## Saccharomyces cerevisiae RPL42B (Large ribosomal subunit protein eL42B)

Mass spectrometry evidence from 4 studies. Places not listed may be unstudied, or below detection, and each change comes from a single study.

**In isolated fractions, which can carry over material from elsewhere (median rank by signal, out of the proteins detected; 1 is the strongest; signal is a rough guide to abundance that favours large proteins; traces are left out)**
- cultured cells, chromatin — #150 of 4000 (1 study)
- cultured cells, mitochondria — #870 of 4100 (1 study)

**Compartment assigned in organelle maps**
- ribosome — yeast cells

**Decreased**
- Saccharomyces cerevisiae chemostat cultures at dilution rate 0.2 per hour; nitrogen limitation (C/N 30) vs carbon limitation: 1.5x (n=2)
- Saccharomyces cerevisiae chemostat cultures at dilution rate 0.2 per hour; nitrogen limitation (C/N 50) vs carbon limitation: 1.8x (n=2)
- Saccharomyces cerevisiae BY4741 cells grown in YPD; 41°C for 4 h vs 25°C, in wild-type: 2.1x (n=3)